**grifin Grifin, Danio rerio**

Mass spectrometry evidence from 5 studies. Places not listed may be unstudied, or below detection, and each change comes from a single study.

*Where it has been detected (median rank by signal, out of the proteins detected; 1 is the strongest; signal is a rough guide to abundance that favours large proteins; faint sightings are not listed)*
eye	#41 of 1700 (2 studies, 40 to 42)
larva	#1200 of 6000 (1 study)
retina	#920 of 1300 (1 study)

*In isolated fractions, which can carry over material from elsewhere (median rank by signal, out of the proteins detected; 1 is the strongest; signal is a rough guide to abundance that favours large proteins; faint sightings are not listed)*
lens, cortex	#15 of 1600 (1 study)
lens, nucleus	#22 of 1500 (1 study)